Rattus norvegicus Phlda1 – Pleckstrin homology-like domain family A member 1

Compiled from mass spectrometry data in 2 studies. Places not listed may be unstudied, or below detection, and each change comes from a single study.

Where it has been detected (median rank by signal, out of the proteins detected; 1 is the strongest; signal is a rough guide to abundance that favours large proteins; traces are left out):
- submandibular gland — #2600 of 4700 (1 study)

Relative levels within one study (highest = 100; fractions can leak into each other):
- microvascular fragment spheroids 100, angiotumoroids 82, tumor cell spheroids 25

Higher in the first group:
- angiotumoroids of primary rat breast tumor cells co-cultured with adipose-derived microvascular fragments in low-attachment culture vs spheroids of primary rat breast tumor cells grown in low-attachment culture; angiotumoroid (tumor cells plus microvascular fragments) vs tumor cell spheroid: 2.7-fold (n=4)